Title: Brassica oleracea A0A0D3AJM6 – 5-methyltetrahydropteroyltriglutamate--homocysteine S-methyltransferase

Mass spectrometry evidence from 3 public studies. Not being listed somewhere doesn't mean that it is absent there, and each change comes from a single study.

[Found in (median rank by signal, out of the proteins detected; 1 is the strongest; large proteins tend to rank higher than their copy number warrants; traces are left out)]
• fermented cabbage (microbial community with Brassica oleracea)  rank 18 of 1000 (1 study)
• leaf  rank 67 of 5200 (1 study)

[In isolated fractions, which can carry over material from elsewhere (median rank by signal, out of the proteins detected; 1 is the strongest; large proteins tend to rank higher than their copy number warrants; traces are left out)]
• apoplast, extracellular vesicles  rank 87 of 890 (1 study)